# ABI family member 3 binding protein (ABI3BP), Sus scrofa

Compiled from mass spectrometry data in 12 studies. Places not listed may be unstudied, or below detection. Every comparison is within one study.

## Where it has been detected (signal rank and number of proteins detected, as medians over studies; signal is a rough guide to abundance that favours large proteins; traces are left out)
vocal fold: no. 200 of 1600 (1 study)
blood plasma: no. 270 of 1000 (1 study)
fermented sausage (Sus scrofa with Lactococcus lactis): no. 590 of 1900 (1 study)
breast: no. 790 of 2200 (1 study)
lung: no. 1100 of 2800 (2 studies, 560 to 1600)
small intestine submucosa: no. 850 of 1300 (1 study)
longissimus dorsi muscle: no. 1700 of 5100 (1 study)
lung: no. 2200 of 6100 (1 study)
left atrium: no. 2300 of 5200 (1 study)
lung lower lobe: no. 1900 of 3200 (1 study)
right ventricle: no. 3000 of 5000 (1 study)
right atrium: no. 3200 of 5200 (1 study)

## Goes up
360 days vs 60 days of age — backfat of Ningxiang barrow pigs — 1.8-fold (n=3)
Duchenne muscular dystrophy model (DMD exon 52 deletion) vs wild type — skeletal muscle (tibialis cranialis) of 3.5-month-old pigs — 2.1-fold (n=3)

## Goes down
6 months vs 0 months old, small-body Lijiang pigs — longissimus dorsi muscle of small-body Lijiang pigs — 2.2-fold (n=3)

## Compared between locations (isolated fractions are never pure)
left atrium vs left ventricle — heart tissue biopsies of pigs — 3.3-fold higher (n=3)